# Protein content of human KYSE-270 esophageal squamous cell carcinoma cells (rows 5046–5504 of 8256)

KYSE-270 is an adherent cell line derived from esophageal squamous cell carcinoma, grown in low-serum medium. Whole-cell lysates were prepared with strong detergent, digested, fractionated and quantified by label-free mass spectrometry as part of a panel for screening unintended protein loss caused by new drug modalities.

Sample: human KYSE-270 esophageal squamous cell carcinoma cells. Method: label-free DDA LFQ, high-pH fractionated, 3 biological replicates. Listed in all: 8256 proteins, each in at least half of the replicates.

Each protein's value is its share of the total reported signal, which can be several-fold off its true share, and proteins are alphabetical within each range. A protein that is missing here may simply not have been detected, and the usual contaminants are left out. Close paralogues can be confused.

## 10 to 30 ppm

  ANKRD28
  ARMC6
  B4GALT7
  CBR3
  CEP152
  INIP
  INPPL1
  ZFP91

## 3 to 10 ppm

  ABCB8
  ABI2
  ACYP1
  ADGRL2
  AEBP1
  AGPAT3
  AHDC1
  AHR
  ALDH1A2
  ALG10B
  ALG3
  ALG6
  ALG9
  ALOX12
  ANKH
  ANKRD27
  ANKRD50
  ANKS1A
  ARB2A
  ARHGEF26
  ARID3B
  ARID4B
  ARL15
  ARMC9
  ARPP19
  ARSA
  ARVCF
  AS3MT
  ASH1L
  ATL1
  ATOX1
  ATP13A2
  ATP2A3
  AVL9
  B3GALNT1
  B3GALT6
  B4GALT4
  BAP1
  BCAR3
  BCL2L1
  BECN1
  BICD1
  BLTP2
  BOLA3
  BORCS7
  BRMS1
  BRPF1
  C11orf54
  C19orf53
  C1orf52
  C9orf40
  CABIN1
  CACHD1
  CACUL1
  CAMK1D
  CAMLG
  CAP2
  CASP3
  CASP8
  CBX4
  CC2D1B
  CCDC9B
  CCNB1
  CDC26
  CDC7
  CDK19
  CDS1
  CENPI
  CENPK
  CENPN
  CEP85
  CFAP58
  CHCHD10
  CHCHD7
  CHD6
  CHM
  CHMP1B
  CHMP2A
  CHMP3
  CHPF
  CHTF8
  CLK4
  CLN6
  CMC1
  CMTM6
  COMMD1
  COMMD2
  COMMD4
  COMTD1
  COX16
  COX19
  CRELD2
  CRLF1
  CRLF3
  CSNK1G1
  CXCR4
  CYFIP2
  CYHR1
  CYP4F3
  CYP7B1
  DAB2IP
  DCAF4
  DCLK1
  DCTN6
  DCUN1D5
  DDX59
  DENND10/DENND10P1
  DERL2
  DGKA
  DHFR
  DHX34
  DNAJC15
  DNAJC25
  DPCD
  DUOX1
  DVL2
  E2F3
  E2F4
  EEF2K
  EIF1AD
  EIF4E2
  ELFN1
  EML3
  EPC1
  EPHB2
  EPHX4
  ERI1
  EXOC6
  EXPH5
  EXT1
  FAAP100
  FAM177A1
  FAM234B
  FAM241A
  FAM83F
  FAM8A1
  FBXO3
  FBXO7
  FBXW11
  FERMT1
  FLYWCH2
  FMC1
  FOXC2
  FOXL2
  FOXP1
  FPGS
  FUNDC2
  GABARAPL2
  GALNT12
  GALNT14
  GCA
  GCAT
  GCLC
  GFER
  GGA3
  GIPC2
  GK5
  GLT8D1
  GMNN
  GMPPA
  GNAQ
  GNB1L
  GPALPP1
  GPAT3
  GPN1
  GPR107
  GPS2
  GRB7
  GRTP1
  GTF3C6
  HDAC7
  HDDC2
  HERC1
  HES1
  HIRIP3
  HPS3
  HPS6
  HTRA1
  IFT88
  IKBKG
  IL17RA
  INO80
  INPP4B
  ITPK1
  JMJD1C
  JUND
  KAT2A
  KIF18A
  KIF3A
  KNSTRN
  KRTCAP3
  LENG9
  LIMK2
  LIN54
  LMBRD1
  LMF2
  LPIN3
  LRRC8B
  LRSAM1
  LZTR1
  MALSU1
  MAP2K4
  MARK1
  MAST2
  MCRIP1
  MCUR1
  MDM1
  ME3
  MED26
  MED30
  MGAT4B
  MICA
  MIS18A
  MLLT1
  MMP25
  MMS22L
  MPLKIP
  MPV17
  MSRA
  MSTO1
  MTHFS
  MTRR
  MUL1
  MVB12A
  MYCBP2
  MYO5C
  NAA20
  NACAD
  NCAPH2
  NCOA7
  NDUFA3
  NDUFAB1
  NDUFB7
  NECAP1
  NECTIN3
  NEMP1
  NF2
  NFAT5
  NFATC2IP
  NGRN
  NHSL1
  NOTCH1
  NR2F2/NR2F1
  NRP2
  NSUN6
  NT5DC2
  NTMT1
  NUBP2
  NUDT3
  NUDT9
  NUFIP1
  OTUD4
  PACS1
  PAK1
  PALM3
  PAN2
  PARG
  PARP12
  PAX9
  PBDC1
  PBX2
  PCGF5
  PCIF1
  PCLAF
  PCNX3
  PDE4DIP
  PDE6D
  PDXK
  PEX16
  PHKA2
  PHKB
  PHLDA3
  PHYH
  PIAS1
  PIAS2
  PIGG
  PIK3R1
  PIP4K2B
  PLAUR
  PLEKHF2
  PLGRKT
  PLPP1
  PLPP3
  PLXNA2
  PLXNC1
  PMVK
  PNISR
  PNMA2
  PODXL2
  POLR2F
  POLR2K
  POLR3E
  POM121C
  POP5
  PPM1A
  PPP1R13B
  PPP1R2
  PPP1R26
  PPP2CA
  PRKAB1
  PRKCZ
  PRKD2
  PRKD3
  PRXL2B
  PTDSS2
  PTER
  PTRHD1
  RAB24
  RAB27B
  RAB36
  RABEP1
  RAD54B
  RALGAPB
  RASA2
  RBX1
  RC3H1
  RCOR3
  RGL2
  RHOBTB3
  RHOF
  RICTOR
  RIN1
  RIOK1
  RIOK2
  RLIG1
  RNF138
  RNF149
  RNF168
  RPAP1
  RRN3
  RSPRY1
  RSRC2
  RUNX3
  SAMD4B
  SARG
  SCO2
  SCRN2
  SEC22A
  SELENOF
  SELENOS
  SETD1A
  SETD2
  SEZ6L2
  SH3BP1
  SH3KBP1
  SHPK
  SINHCAF
  SIRT6
  SKA3
  SLAIN2
  SLC12A4
  SLC12A9
  SLC25A25
  SLC25A35
  SLC27A1
  SLC2A4
  SLC30A5
  SLC39A4
  SLC41A3
  SLC4A11
  SLC6A15
  SLC7A6
  SLCO4A1
  SMAD5
  SMG6
  SMG9
  SMN1
  SMYD5
  SNAPIN
  SNRNP48
  SNX15
  SNX7
  SORBS3
  SOWAHC
  SPINDOC
  SPRY4
  SRSF4
  SRXN1
  STAM2
  STC1
  STING1
  STRN4
  SURF1
  SURF2
  SYTL4
  SYVN1
  TADA1
  TAF1C
  TAF9B
  TASP1
  TBC1D31
  TCEAL4
  TCF25
  TCIRG1
  TEX264
  TGFBR1
  TIGD1
  TIMM22
  TMEM14C
  TMEM192
  TMEM94
  TMOD1
  TNFRSF10A
  TNRC18
  TOM1L1
  TP73
  TPMT
  TPRG1L
  TRAPPC5
  TRIM11
  TRIM21
  TRIM62
  TRMT11
  TRMT13
  TRMT2A
  TRPC4AP
  TRPM4
  TRPM7
  TSEN54
  TSPAN13
  TTC33
  TTC7B
  TTC9C
  TTI2
  TWNK
  TXNIP
  TYSND1
  UBAC1
  UBE2A
  UBE2E3
  UBE2H
  UBE2T
  UFC1
  UHRF2
  UNK
  USP22
  VEZF1
  VKORC1L1
  VPS39
  VSNL1
  WASL
  WDR45B
  YIPF6
  ZBTB1
  ZHX1
  ZMYND11
  ZNF189
  ZNF217
  ZNF451
  ZNF629
  ZNHIT1